## Lysophospholipase, putative (PF3D7_1476800), Plasmodium falciparum [Q8IK68]

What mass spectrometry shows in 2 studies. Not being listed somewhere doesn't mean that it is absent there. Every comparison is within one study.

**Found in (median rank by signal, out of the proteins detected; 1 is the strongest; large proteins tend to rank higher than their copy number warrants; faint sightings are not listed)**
- stage V gametocytes	rank 1100 of 2300 (1 study)

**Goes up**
- GD1 knockout vs wild type, day 3 [Plasmodium falciparum gametocytes in cultured human red blood cells]: 1.7x (n=5)
- GD1 knockout vs wild type, day 5 [Plasmodium falciparum gametocytes in cultured human red blood cells]: 3.2x (n=5)

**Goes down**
- GID2 knockout vs wild type [Plasmodium falciparum parasites in cultured human red blood cells, whole cell lysate]: 2x (n=5)